## Ovis aries JEQ12_016850, UBC core domain-containing protein

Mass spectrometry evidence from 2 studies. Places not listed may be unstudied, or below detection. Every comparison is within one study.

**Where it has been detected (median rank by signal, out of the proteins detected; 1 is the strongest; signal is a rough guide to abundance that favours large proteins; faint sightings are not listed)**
  liver  #1800 of 4800 (1 study)

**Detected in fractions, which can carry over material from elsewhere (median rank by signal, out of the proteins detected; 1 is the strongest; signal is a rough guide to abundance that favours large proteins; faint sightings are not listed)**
  amniotic epithelial cells, microvesicle-depleted culture medium  #280 of 2100 (1 study)
  amniotic epithelial cells, culture medium  #420 of 2400 (1 study)